== Bos taurus Endoplasmic reticulum-Golgi intermediate compartment protein (ERGIC1) ==

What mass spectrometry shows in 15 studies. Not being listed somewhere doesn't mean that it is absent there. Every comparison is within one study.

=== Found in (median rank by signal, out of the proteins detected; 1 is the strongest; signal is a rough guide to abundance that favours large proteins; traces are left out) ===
granulosa cells | #320 of 4100 (1 study)
myoblasts | #650 of 4800 (1 study)
endometrial epithelial cells | #520 of 1700 (1 study)
anterior pituitary | #850 of 3800 (1 study)
testis | #1200 of 4400 (1 study)
corpus luteum | #780 of 1700 (1 study)
arcuate nucleus | #1300 of 4300 (1 study)
cumulus cells | #970 of 2100 (1 study)
kidney | #1600 of 5200 (1 study)
4-6 cell embryo | #890 of 1600 (1 study)
submandibular gland | #1400 of 3100 (1 study)
embryo | #1100 of 1700 (1 study)
8-12 cell embryo | #1100 of 1600 (1 study)
blastocyst | #1500 of 2300 (1 study)

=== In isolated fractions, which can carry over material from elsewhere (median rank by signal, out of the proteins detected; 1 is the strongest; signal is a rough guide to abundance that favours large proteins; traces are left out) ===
uterine fluid, extracellular vesicles | #470 of 1600 (2 studies, 340 to 600)